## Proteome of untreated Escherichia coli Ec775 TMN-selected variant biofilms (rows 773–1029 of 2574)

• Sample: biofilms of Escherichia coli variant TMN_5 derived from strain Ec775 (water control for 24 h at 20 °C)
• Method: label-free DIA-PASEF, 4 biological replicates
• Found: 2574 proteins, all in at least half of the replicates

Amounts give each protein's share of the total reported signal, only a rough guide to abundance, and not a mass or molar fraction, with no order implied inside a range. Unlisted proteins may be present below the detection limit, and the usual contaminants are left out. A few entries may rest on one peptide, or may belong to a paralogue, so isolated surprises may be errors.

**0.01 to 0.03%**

• acrB
• add
• alaC
• aldA
• alr
• ansA
• arcB
• arnA
• arnB
• aroD
• aroG
• aroH
• asnA
• astA
• astE
• atpE
• bglA
• bioD2
• btuR
• cmoA
• cnoX
• codA
• corC
• cpdB
• cpoB
• csgB
• cspD
• cycA
• cysB
• cysD
• cysG
• cysJ
• dadA
• dadX
• damX
• dcyD
• ddpA
• dmsB
• dnaA
• dppD
• dut
• dxs
• elbB
• entB
• erfK
• evgA
• fabR
• fabY
• fadA
• fdx
• fiu
• fkpB
• frdC
• ftsA
• ftsE
• ftsX
• fumC
• gabD
• galE
• galK
• galM
• ghrB
• ghxP
• glaH
• glgB
• gloC
• glpA
• glpR
• glpX
• gltB
• gltD
• gltK
• gpsA
• grxD
• gshA
• gshB
• gss
• hdhA
• hemB
• hemC
• hemY
• hflX
• hisA
• hisD
• hisI
• hisJ
• hpf
• hscB
• hsdM
• htpX
• hupB
• hxpB
• hyaA
• hybO
• hycE
• hypB
• ibaG
• iclR
• ilvE
• ispA
• ispH
• ivy
• ligA
• lipA
• lolD
• lpxD
• lsrB
• ltaE
• lysU
• mdoD
• mdtE
• menD
• mfd
• miaB
• mipA
• mnmE
• mnmG
• modA
• moeA
• mreC
• msbA
• mscL
• mscS
• murC
• murD
• murE
• nadC
• nagC
• nagK
• napA
• narH
• nirB
• nlpA
• nlpI
• nuoE
• oppF
• orn
• otsA
• panD
• parC
• pcnB
• pdxJ
• pepE
• pfkB
• pitA
• plsB
• potF
• ppk
• ppsR
• pqiB
• prkB
• prmA
• proA
• proB
• proC
• pspA
• pssA
• ptrA
• ptsN
• qmcA
• queE
• raiA
• rdgB
• recR
• ribD
• rnc
• rpe
• rph
• rpoZ
• rseB
• rsmB
• rsmF
• rsmG
• rsmH
• rsmI
• secG
• selD
• serB
• speD
• spoT
• sufS
• tatA
• tdcF
• tesA
• tgt
• thrC
• tmaR
• tmk
• trpB
• truB
• truD
• tsaD
• ubiF
• ucpA
• udk
• uspA
• uup
• uvrY
• uxaC
• wecE
• wecG
• wzzB
• wzzE
• yaeQ
• yajO
• ybaK
• ybbO
• ybgA
• ybgI
• ybhC
• ybiS
• ybiU
• ycaR
• ycbB
• ycdX
• ycdY
• yceB
• yceH
• ycfH
• yciE
• ycjX
• ydcJ
• ydfG
• ydhQ
• ydhR
• ydiJ
• ydjA
• yeaY
• yebC
• yecA
• yedP
• yehS
• yehZ
• yejK
• yfeX
• yfeY
• yfhM
• yfiB
• ygfZ
• ygiB
• ygiN
• yhbW
• yhfA
• yhhW
• yhjG
• yhjJ
• yidA
• yieH
• yieP
• yihQ
• yihR
• yihT
• yiiS
• yjdI
• yoaB
• yqjC
• yqjK